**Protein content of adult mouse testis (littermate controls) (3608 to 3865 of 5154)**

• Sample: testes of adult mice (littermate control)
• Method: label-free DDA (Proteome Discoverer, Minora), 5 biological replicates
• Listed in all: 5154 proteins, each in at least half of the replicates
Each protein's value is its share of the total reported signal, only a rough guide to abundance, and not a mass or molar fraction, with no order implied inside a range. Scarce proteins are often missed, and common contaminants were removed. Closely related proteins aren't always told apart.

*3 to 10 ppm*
Acetoacetyl-CoA synthetase (Aacs) [Q9D2R0]; Abl interactor 1 (Abi1) [Q8CBW3]; Beta-actin-like protein 2 (Actbl2) [Q8BFZ3]; Adenosine deaminase (Ada) [P03958]; Disintegrin and metalloproteinase domain-containing protein 1a (Adam1a) [Q60813]; Uncharacterized aarF domain-containing protein kinase 5 (Adck5) [Q80V03]; Aftiphilin (Aftph) [Q80WT5]; Chitobiosyldiphosphodolichol beta-mannosyltransferase (Alg1) [Q921Q3]; Aquaporin-7 (Aqp7) [O54794]; PRA1 family protein 3 (Arl6ip5) [Q8R5J9]; Armadillo repeat-containing X-linked protein 2 (Armcx2) [Q6A058]; Activating signal cointegrator 1 complex subunit 3 (Ascc3) [E9PZJ8]; ATPase family AAA domain-containing protein 2 (Atad2) [Q8CDM1]; Bcl2-associated agonist of cell death (Bad) [Q61337]; Barrier-to-autointegration factor-like protein (Banf2) [Q8BVR0]; Basal cell adhesion molecule (Bcam) [Q9R069]; Bcl-2-like protein 13 (Bcl2l13) [P59017]; Bromodomain-containing protein 7 (Brd7) [O88665]; C2 domain-containing protein 5 (C2cd5) [Q7TPS5]; Ciliary-associated calcium-binding coiled-coil protein 1 (Cabcoco1) [Q8CDT7]; Cancer-associated gene 1 protein homolog (Cage1) [Q5IR70]; Calcium/calmodulin-dependent protein kinase type II subunit delta (Camk2d) [Q6PHZ2]; Calcium/calmodulin-dependent protein kinase type IV (Camk4) [P08414]; Calmodulin-regulated spectrin-associated protein 1 (Camsap1) [A2AHC3]; Ciliogenesis-associated TTC17-interacting protein (Catip) [B9EKE5]; Cation channel sperm-associated auxiliary subunit delta (Catsperd) [E9Q9F6]; Coiled-coil domain-containing protein 134 (Ccdc134) [Q8C7V8]; Coiled-coil domain-containing protein 6 (Ccdc6) [D3YZP9].
Coiled-coil domain-containing protein 89 (Ccdc89) [Q9DA73]; Vacuolar fusion protein CCZ1 homolog (Ccz1) [Q8C1Y8]; Cyclin-dependent kinase 18 (Cdk18) [Q04899]; Cilia- and flagella-associated protein 119 (Cfap119) [Q6NZQ0]; Cilia- and flagella-associated protein 43 (Cfap43) [E9Q7R9]; Mitochondrial intermembrane space import and assembly protein 40 (Chchd4) [Q8VEA4]; Protein CIP2A (Cip2a) [Q8BWY9]; CCR4-NOT transcription complex subunit 2 (Cnot2) [Q8C5L3]; CCR4-NOT transcription complex subunit 9 (Cnot9) [Q9JKY0]; Cytochrome c oxidase assembly factor 6 homolog (Coa6) [Q8BGD8]; Ubiquinone biosynthesis monooxygenase COQ6, mitochondrial (Coq6) [Q8R1S0]; Coronin-1A (Coro1a) [O89053]; Cytochrome c oxidase subunit 7A2, mitochondrial (Cox7a2) [P48771]; Cytokine receptor-like factor 3 (Crlf3) [Q9Z2L7]; Quinone oxidoreductase-like protein 2 (Cryzl2) [Q3UNZ8]; Centriolar satellite-associated tubulin polyglutamylase complex regulator 1 (Cstpp1) [Q8BHR8]; Spliceosome-associated protein CWC27 homolog (Cwc27) [Q3TKY6]; Cysteine-rich perinuclear theca protein 1 (Cypt1) [Q8CH20]; Disabled homolog 2 (Dab2) [P98078]; Death domain-associated protein 6 (Daxx) [O35613]; DNA damage-binding protein 2 (Ddb2) [Q99J79]; Triacylglycerol hydrolase DDHD2 (Ddhd2) [Q80Y98]; Probable ATP-dependent RNA helicase DDX41 (Ddx41) [Q91VN6]; Beta-defensin 33 (Defb33) [Q30KN3]; Deoxyribose-phosphate aldolase (Dera) [Q91YP3]; Dihydroorotate dehydrogenase (quinone), mitochondrial (Dhodh) [O35435]; Dehydrogenase/reductase SDR family member 13 (Dhrs13) [Q5SS80]; DnaJ homolog subfamily B member 8 (Dnajb8) [Q9QYI7].
DNA (cytosine-5)-methyltransferase 1 (Dnmt1) [P13864]; Protein downstream neighbor of Son (Donson) [Q9QXP4]; Dual specificity protein phosphatase 13B (Dusp13b) [Q9QYJ7]; EGF-containing fibulin-like extracellular matrix protein 1 (Efemp1) [Q8BPB5]; EF-hand domain-containing family member C2 (Efhc2) [Q9D485]; Etoposide-induced protein 2.4 (Ei24) [Q61070]; ELMO domain-containing protein 2 (Elmod2) [Q8BGF6]; ER membrane protein complex subunit 3 (Emc3) [Q99KI3]; ER membrane protein complex subunit 4 (Emc4) [Q9CZX9]; Endoplasmic reticulum membrane protein complex subunit 7 (Emc7) [Q9EP72]; Enolase-phosphatase E1 (Enoph1) [Q8BGB7]; Exosome complex component MTR3 (Exosc6) [Q8BTW3]; Fatty acid-binding protein, adipocyte (Fabp4) [P04117]; Protein FAM170A (Fam170a) [Q66LM6]; Protein FAM177A1 (Fam177a1) [Q8BR63]; F-box only protein 30 (Fbxo30) [Q8BJL1]; L-fucose kinase (Fcsk) [Q7TMC8]; Peptidyl-prolyl cis-trans isomerase FKBP9 (Fkbp9) [Q9Z247]; Filamin-C (Flnc) [Q8VHX6]; Flotillin-1 (Flot1) [O08917]; Ketosamine-3-kinase (Fn3krp) [Q8K274]; Protein farnesyltransferase subunit beta (Fntb) [Q8K2I1]; Fibrous sheath-interacting protein 1 (Fsip1) [Q9D3V5]; Tyrosine-protein kinase Fyn (Fyn) [P39688]; Transcriptional repressor p66-beta (Gatad2b) [Q8VHR5]; GRIP and coiled-coil domain-containing protein 2 (Gcc2) [Q8CHG3]; Glutaryl-CoA dehydrogenase, mitochondrial (Gcdh) [Q60759]; Glycerophosphodiester phosphodiesterase domain-containing protein 4 (Gdpd4) [Q3TT99].
Gem-associated protein 2 (Gemin2) [Q9CQQ4]; FAD-linked sulfhydryl oxidase ALR (Gfer) [P56213]; Elongation factor G, mitochondrial (Gfm1) [Q8K0D5]; Ribosome-releasing factor 2, mitochondrial (Gfm2) [Q8R2Q4]; Geranylgeranyl pyrophosphate synthase (Ggps1) [Q9WTN0]; Beta-galactosidase-1-like protein (Glb1l) [Q8VC60]; Guanine nucleotide-binding protein G(i) subunit alpha-1 (Gnai1) [B2RSH2]; Nucleolar GTP-binding protein 2 (Gnl2) [Q99LH1]; GrpE protein homolog 1, mitochondrial (Grpel1) [Q99LP6]; Glycogen synthase kinase-3 beta (Gsk3b) [Q9WV60]; Glutathione S-transferase theta-1 (Gstt1) [Q64471]; General transcription factor II-I repeat domain-containing protein 2 (Gtf2ird2) [Q99NI3]; HEAT repeat-containing protein 3 (Heatr3) [Q8BQM4]; Heme-binding protein 2 (Hebp2) [Q9WU63]; HIRA-interacting protein 3 (Hirip3) [Q8BLH7]; Hyaluronan mediated motility receptor (Hmmr) [Q00547]; Hippocalcin-like protein 1 (Hpcal1) [P62748]; HSPB1-associated protein 1 (Hspbap1) [Q8BK58]; Hyccin (Hycc1) [Q6P9N1]; Interleukin-1 receptor accessory protein (Il1rap) [Q61730]; Inhibin alpha chain (Inha) [Q04997]; Integrator complex subunit 10 (Ints10) [Q8K2A7]; Integrator complex subunit 4 (Ints4) [Q8CIM8]; IQ domain-containing protein F5 (Iqcf5) [Q9DAL7]; Inter-alpha-trypsin inhibitor heavy chain H1 (Itih1) [Q61702]; Inter-alpha-trypsin inhibitor heavy chain H2 (Itih2) [Q61703]; Junctional adhesion molecule C (Jam3) [Q9D8B7]; Jupiter microtubule associated homolog 2 (Jpt2) [Q6PGH2].
KN motif and ankyrin repeat domain-containing protein 2 (Kank2) [Q8BX02]; Kinesin-like protein KIF15 (Kif15) [Q6P9L6]; Kinesin-like protein KIF1B (Kif1b) [Q60575]; Kinesin-like protein KIF20B (Kif20b) [Q80WE4]; Kinesin-like protein KIF21A (Kif21a) [Q9QXL2]; Kelch-like protein 36 (Klhl36) [Q8R124]; Late cornified envelope-like proline-rich protein 1 (Lelp1) [Q9DAE3]; LETM1 domain-containing protein LETM2, mitochondrial (Letm2) [Q7TNU7]; Leukemia inhibitory factor receptor (Lifr) [P42703]; Leucine-rich repeat-containing protein 14 (Lrrc14) [Q8VC16]; Leucine-rich repeat-containing protein 49 (Lrrc49) [Q91YK0]; Lysophospholipase-like protein 1 (Lyplal1) [Q3UFF7]; E3 ubiquitin-protein ligase MARCHF11 (Marchf11) [Q8CBH7]; Membrane-bound acylglycerophosphatidylinositol O-acyltransferase MBOAT7 (Mboat7) [Q8CHK3]; NADP-dependent malic enzyme, mitochondrial (Me3) [Q8BMF3]; RNA N(6)-adenosine-methyltransferase METTL16 (Mettl16) [Q9CQG2]; Lactadherin (Mfge8) [P21956]; Protein MGARP (Mgarp) [Q8VI64]; GATOR2 complex protein MIOS (Mios) [Q8VE19]; Malonyl-CoA decarboxylase, mitochondrial (Mlycd) [Q99J39]; Large ribosomal subunit protein uL11m (Mrpl11) [Q9CQF0]; Small ribosomal subunit protein mS27 (Mrps27) [Q8BK72]; RNA-binding protein Musashi homolog 1 (Msi1) [Q61474]; Microsomal triglyceride transfer protein large subunit (Mttp) [O08601]; Mevalonate kinase (Mvk) [Q9R008]; Myosin-1 (Myh1) [Q5SX40]; Unconventional myosin-XVIIIa (Myo18a) [Q9JMH9]; Myoferlin (Myof) [Q69ZN7].
N-acetylated-alpha-linked acidic dipeptidase 2 (Naalad2) [Q9CZR2]; Cytoplasmic protein NCK2 (Nck2) [O55033]; Complex I intermediate-associated protein 30, mitochondrial (Ndufaf1) [Q9CWX2]; Negative elongation factor B (Nelfb) [Q8C4Y3]; Neudesin (Nenf) [Q9CQ45]; Neurofibromin (Nf1) [Q04690]; Nucleoside diphosphate kinase homolog 5 (Nme5) [Q99MH5]; 28S rRNA (cytosine-C(5))-methyltransferase (Nop2) [Q922K7]; Probable aminopeptidase NPEPL1 (Npepl1) [Q6NSR8]; Nucleoporin Nup43 (Nup43) [P59235]; Protein O-GlcNAcase (Oga) [Q9EQQ9]; Oxysterol-binding protein-related protein 10 (Osbpl10) [S4R1M9]; Esterase OVCA2 (Ovca2) [Q9D7E3]; Ig heavy chain V region AC38 205.12 (P06330); Poly(A) polymerase beta (Papolb) [Q9WVP6]; Partitioning defective 6 homolog beta (Pard6b) [Q9JK83]; Procollagen C-endopeptidase enhancer 1 (Pcolce) [Q61398]; PDZ and LIM domain protein 7 (Pdlim7) [Q3TJD7]; Peflin (Pef1) [Q8BFY6]; Pescadillo homolog (Pes1) [Q9EQ61]; Peroxisomal membrane protein PEX13 (Pex13) [Q9D0K1]; PEX5-related protein (Pex5l) [Q8C437]; Phosphatase and actin regulator 4 (Phactr4) [Q501J7]; Phosphatidylinositol 4-kinase type 2-beta (Pi4k2b) [Q8CBQ5]; GPI ethanolamine phosphate transferase 3, catalytic subunit (Pigo) [Q9JJI6]; Phosphatidylinositol 3-kinase catalytic subunit type 3 (Pik3c3) [Q6PF93]; Phosphatidylinositol 5-phosphate 4-kinase type-2 gamma (Pip4k2c) [Q91XU3]; DNA polymerase epsilon subunit 3 (Pole3) [Q9JKP7].
Liprin-beta-2 (Ppfibp2) [O35711]; Protein phosphatase 1 regulatory subunit 12C (Ppp1r12c) [Q3UMT1]; 5'-AMP-activated protein kinase catalytic subunit alpha-1 (Prkaa1) [Q5EG47]; Prolyl-tRNA synthetase associated domain-containing protein 1 (Prorsd1) [Q9D820]; Pre-mRNA-splicing factor 38B (Prpf38b) [Q80SY5]; Proline-rich protein 15 (Prr15) [Q9D1T5]; Protein PRRC1 (Prrc1) [Q3UPH1]; Inactive serine protease 45 (Prss45) [Q8K4I7]; Presenilin-1 (Psen1) [P49769]; Phosphatidylinositol 3,4,5-trisphosphate 3-phosphatase and dual-specificity protein phosphatase PTEN (Pten) [O08586]; N-acetyltaurine hydrolase (Pter) [Q60866]; Glycogen phosphorylase, liver form (Pygl) [Q9ET01]; Pyridine nucleotide-disulfide oxidoreductase domain-containing protein 2 (Pyroxd2) [Q3U4I7]; Mitochondrial protein C2orf69 homolog (Q9D9H8); Queuine tRNA-ribosyltransferase catalytic subunit 1 (Qtrt1) [Q9JMA2]; Rab11 family-interacting protein 5 (Rab11fip5) [Q8R361]; Ras-related protein Rab-12 (Rab12) [P35283]; Ras-related protein Rab-35 (Rab35) [Q6PHN9]; Ras-related protein Rab-8A (Rab8a) [P55258]; Rab5 GDP/GTP exchange factor (Rabgef1) [Q9JM13]; Geranylgeranyl transferase type-2 subunit beta (Rabggtb) [P53612]; Ribokinase (Rbks) [Q8R1Q9]; RNA-binding protein 28 (Rbm28) [Q8CGC6]; REST corepressor 1 (Rcor1) [Q8CFE3]; Receptor expression-enhancing protein 4 (Reep4) [Q8K072]; Replication factor C subunit 5 (Rfc5) [Q9D0F6]; Rho-related GTP-binding protein RhoB (Rhob) [P62746]; RING finger protein 151 (Rnf151) [Q9CQ29].
Large ribosomal subunit protein eL38 (Rpl38) [Q9JJI8]; Regulation of nuclear pre-mRNA domain-containing protein 1A (Rprd1a) [Q8VDS4]; Ras-related GTP-binding protein D (Rragd) [Q7TT45]; Arginine/serine-rich coiled-coil protein 2 (Rsrc2) [A2RTL5]; Protein Smaug homolog 2 (Samd4b) [Q80XS6]; SR-related and CTD-associated factor 8 (Scaf8) [Q6DID3]; Sodium channel and clathrin linker 1 (Sclt1) [G5E861]; Septin-8 (Septin8) [Q8CHH9]; Histone-lysine N-methyltransferase SETD1A (Setd1a) [E9PYH6]; Pre-mRNA-splicing factor SLU7 (Slu7) [Q8BHJ9]; SWI/SNF-related matrix-associated actin-dependent regulator of chromatin subfamily D member 1 (Smarcd1) [Q61466]; Structural maintenance of chromosomes protein 1A (Smc1a) [Q9CU62]; Acid sphingomyelinase-like phosphodiesterase 3b (Smpdl3b) [P58242]; Sperm microtubule inner protein 8 (Spmip8) [Q6IMH0]; Cohesin subunit SA-1 (Stag1) [Q9D3E6]; Serine/threonine-protein kinase 10 (Stk10) [O55098]; Serine/threonine kinase-like domain-containing protein STKLD1 (Stkld1) [Q80YS9]; Syntaxin-8 (Stx8) [O88983]; Supervillin (Svil) [Q8K4L3]; Transforming acidic coiled-coil-containing protein 3 (Tacc3) [Q9JJ11]; Transcription initiation factor TFIID subunit 5 (Taf5) [Q8C092]; TBC1 domain family member 10A (Tbc1d10a) [P58802]; TBC1 domain family member 22A (Tbc1d22a) [Q8R5A6]; Tubulin-specific chaperone E (Tbce) [Q8CIV8]; FAST kinase domain-containing protein 4 (Tbrg4) [Q91YM4]; Dual specificity testis-specific protein kinase 1 (Tesk1) [O70146]; Tuftelin-interacting protein 11 (Tfip11) [Q9ERA6]; Transforming growth factor beta-1-induced transcript 1 protein (Tgfb1i1) [Q62219].
tRNA (32-2'-O)-methyltransferase regulator THADA (Thada) [A8C756]; Transmembrane 9 superfamily member 1 (Tm9sf1) [Q9DBU0]; Transmembrane and coiled-coil domain-containing protein 2 (Tmco2) [P0C1V4]; Transmembrane protein 11, mitochondrial (Tmem11) [Q8BK08]; Transmembrane protein 115 (Tmem115) [Q9WUH1]; Transmembrane protein 247 (Tmem247) [Q497K7]; Transmembrane protein 43 (Tmem43) [Q9DBS1]; Transmembrane protein 89 (Tmem89) [Q9DA04]; Tumor necrosis factor receptor type 1-associated DEATH domain protein (Tradd) [Q3U0V2]; Transcription intermediary factor 1-alpha (Trim24) [Q64127]; TSC22 domain family protein 3 (Tsc22d3) [Q9Z2S7]; Testis-specific serine/threonine-protein kinase 4 (Tssk4) [Q9D411]; Tetratricopeptide repeat protein 39B (Ttc39b) [Q8BYY4]; Protein polyglycylase TTLL10 (Ttll10) [A4Q9F3]; Tubulin alpha chain-like 3 (Tubal3) [Q3UX10]; Gamma-tubulin complex component 2 (Tubgcp2) [Q921G8]; Thioredoxin domain-containing protein 15 (Txndc15) [Q6P6J9]; Thioredoxin domain-containing protein 17 (Txndc17) [Q9CQM5]; Thioredoxin domain-containing protein 9 (Txndc9) [Q9CQ79]; Thioredoxin-like protein 4A (Txnl4a) [P83877]; Ubiquitin-like protein 4A (Ubl4a) [P21126]; Ubiquitin domain-containing protein 1 (Ubtd1) [Q91WB7]; Ubiquitin domain-containing protein 2 (Ubtd2) [Q6PGH0]; Ubiquitin-conjugating enzyme E2 variant 3 (Uevld) [Q3U1V6]; Protein unc-45 homolog A (Unc45a) [Q99KD5]; Ubiquitin carboxyl-terminal hydrolase 10 (Usp10) [P52479]; VPS35 endosomal protein-sorting factor-like (Vps35l) [Q8BWQ6]; WD repeat and FYVE domain-containing protein 1 (Wdfy1) [E9Q4P1].
WD repeat-containing protein 41 (Wdr41) [Q3UDP0]; WD repeat-containing protein 47 (Wdr47) [Q8CGF6]; Exportin-4 (Xpo4) [Q9ESJ0]; Tyrosine-protein kinase Yes (Yes1) [Q04736]; Protein YIPF3 (Yipf3) [Q3UDR8]; Zinc finger protein 318 (Znf318) [Q99PP2].